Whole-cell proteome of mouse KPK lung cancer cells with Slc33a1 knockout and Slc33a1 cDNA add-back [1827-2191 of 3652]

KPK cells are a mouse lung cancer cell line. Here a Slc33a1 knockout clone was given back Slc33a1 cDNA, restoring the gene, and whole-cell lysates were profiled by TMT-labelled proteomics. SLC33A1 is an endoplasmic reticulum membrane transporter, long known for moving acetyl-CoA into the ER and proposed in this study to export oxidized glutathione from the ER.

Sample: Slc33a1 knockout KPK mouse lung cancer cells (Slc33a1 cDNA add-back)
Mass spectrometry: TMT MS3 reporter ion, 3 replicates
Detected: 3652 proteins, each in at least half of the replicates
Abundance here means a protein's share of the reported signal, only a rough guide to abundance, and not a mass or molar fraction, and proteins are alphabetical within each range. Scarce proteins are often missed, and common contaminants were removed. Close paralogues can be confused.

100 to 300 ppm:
Abhd6; Ahsa1; Aldh5a1; Alg2; Ap1m1; Apmap; Arap3; Bak1; Birc6; Blvrb; Bphl; Bub3; Camlg; Cbx5; Ccdc51; Cd63; Cdc16; Cdk9; Cggbp1; Chlsn.
Chmp4b; Cstf3; Ctnnbl1; Cwc27; Dcps; Dhcr7; Dnm2; Dnpep; Dock1; Echdc3; Echs1; Ecsit; Eif6; Elp5; Emc7; Ep300; Epdr1; Erc1; Fhl2; Frg1.
Fxn; Gatad2a; Gm20498; Gm7324; Gnb2; Gpt2; Grwd1; Gstm1; Gtf2b; Hagh; Hdac3; Heatr3; Hnrnpdl; Hs1bp3; Hs2st1; Htra2; Iqgap2; Kifc1; Lamp2; Lamtor1.
Lemd3; Lmf2; Map2k3; Mccc1; Mccc2; Mdc1; Metap1; Micos13; Mrpl19; Mrpl50; Mrpl9; Mrps18b; Mrps2; Mrps35; Ncapg2; Ndufa8; Nedd8; Nemf; Nfxl1; Nme1.
Nop53; Nsmce3; Os9; Osbpl3; Oxr1; MLV-related proviral Env polyprotein (P10404); P3h1; Parm1; Pcca; Phactr4; Plp2; Pold2; Ppfibp1; Ppp1r12a; Prkca; Prpsap1; Psmb3; Psmb5; Ptpra; Rad21.
Rala; Rap2b; Rbm25; Rbm28; Rbm42; Rexo2; Rpap3; Rps21; Rtf2; Rtn3; S100a13; Sbno1; Scarb2; Sec13; Skic8; Slc12a4; Snrpa1; Snx9; Sorcs2; Sptlc1.
Ssr3; Stau1; Stx12; Sugp1; Supv3l1; Syne1; Tbl1x; Tex264; Tgoln2; Timm8a1; Tm9sf2; Tmem115; Tmem132a; Tpd52l2; Tpm3; Trim24; Trip11; Trrap; Ttll12; Tubg2.
Tyw1; Ubxn7; Vamp2; Vamp8; Vasp; Vps26a; Vps26b; Xpnpep3; Xpo7; Znf598.

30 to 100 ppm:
Abcb1b; Abcc5; Abr; Acadsb; Aco1; Acot13; Afg1l; Agk; Ak4; Akap8; Aldh4a1; Alg5; Anp32a; Anxa7; Ap1b1; Apool; Arhgef1; Arl1; Arrb2; Atl2; Bag6; Bclaf1; Blmh.
Bola2; Bub1b; Bysl; Capns1; Cdk12; Cdk5rap3; Cds2; Cfl2; Chd3; Ciao1; Ckb; Clint1; Coa7; Cog4; Cpne1; Cpsf2; Crbn; Creld1; Cstb; Ctcf; Ctdp1; Cul2; Cul5.
Cux1; Dbn1; Dctn3; Dda1; Ddx27; Dhx38; Dpysl3; Ears2; Ece1; Ecm1; Elmo2; Emc4; Eml2; Exosc9; F2r; Fahd1; Fam210a; Farp1; Farp2; Fhl3; Ftsj3; Gna11; Gnai3.
Golga4; Gpatch8; Grpel2; Gstz1; Gusb; Hbs1l; Hectd1; Hirip3; Hmga2; Hmgb3; Hnrnpa3; Igf2bp3; Igfbp4; Inppl1; Ipo9; Iscu; Isg20l2; Itga5; Kdm3b; Klc1; Lamtor5; Lnpep; Lpp.
Lrp2; Lrpap1; Lrrc1; Lsg1; Lxn; Map3k20; Mark2; Mcat; Med14; Micu2; Mpp7; Mrpl22; Mrpl45; Mrpl55; Mrps28; Mrrf; Msto1; Mtpap; Mycbp; Myo9a; Naglu; Naxd; Ndufaf1.
Nrbp1; Nt5c; Nudcd1; Nup85; Oxnad1; Paxbp1; Peak1; Phax; Phc2; Phf3; Piezo1; Pitpnm1; Plrg1; Plscr1; Plscr3; Pofut2; Polr1g; Polr2b; Pon2; Ppie; Ppp2r1b; Ppp3ca; Prkaa1.
Prkci; Prpf4; Prpsap2; Psmd14; Pspc1; Ptgr3; Ptk2; Ptpn2; Pusl1; Pxn; Pym1; Rab11fip1; Rab11fip5; Rabgap1; Racgap1; Rae1; Rars2; Rasa1; Rbbp5; Rbfox2; Rbm14; Rbm26; Rcl1.
Rfc3; Rint1; Rmdn3; Rnf214; Rnf40; Rpa3; Rpp30; Rps27; Rrm1; Safb2; Sap130; Sar1a; Scamp3; Sdf2; Sec24a; Sil1; Slc4a7; Slc7a1; Smarcad1; Smpd2; Smyd5; Snrpc; Sod2.
Spryd4; Srbd1; Src; Ssu72; Stim2; Stx18; Tbcb; Tbl2; Tfam; Thbd; Thrap3; Thumpd3; Tial1; Timm9; Tmco1; Tmem165; Tmem43; Tmf1; Trim32; Trmt1l; Twnk; Ube2g2; Ufd1.
Wasf2; Wdr3; Wdr36; Wdr5; Wdr55; Zfr; Znf281; Zyx.